# Danio rerio Kinesin-like protein (kif5ba)

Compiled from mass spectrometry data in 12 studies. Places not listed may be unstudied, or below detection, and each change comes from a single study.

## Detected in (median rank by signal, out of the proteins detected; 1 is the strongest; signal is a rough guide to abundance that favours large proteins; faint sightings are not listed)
PAC2 cells — rank 800 of 6400 (1 study)
sperm — rank 790 of 4700 (1 study)
eye — rank 690 of 2700 (1 study)
embryo — rank 970 of 3800 (3 studies, 580 to 2400)
larval trunk — rank 1600 of 5700 (1 study)
gastrointestinal tract — rank 1100 of 1700 (1 study)
ventricle — rank 2000 of 5000 (1 study)
atrium — rank 2100 of 5300 (1 study)
endothelial cells — rank 1400 of 2000 (1 study)
liver — rank 2700 of 5200 (1 study)
larva — rank 3800 of 6000 (1 study)

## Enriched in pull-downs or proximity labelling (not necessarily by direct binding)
AHA-labeled (4 mM, 48 h) vs unlabeled control [BONCAT (DBCO-agarose click) pull-downs from whole zebrafish larvae]: 3.6× (n=3)